# Chlorocebus sabaeus A0A0D9SB30 – UBIQUITIN_CONJUGAT_2 domain-containing protein

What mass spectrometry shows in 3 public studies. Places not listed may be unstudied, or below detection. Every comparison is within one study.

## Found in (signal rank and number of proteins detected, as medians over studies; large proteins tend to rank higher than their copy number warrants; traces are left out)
* COS-7 cells [rank 1100 of 7900 (1 study)]
* Vero E6 cells (Chlorocebus sabaeus with Severe acute respiratory syndrome coronavirus 2) [rank 1300 of 5200 (2 studies, 1300 to 1400)]

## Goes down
* SARS-CoV-2 infection (24 h) vs mock — Vero E6 African green monkey kidney cells — 1.6× (n=3)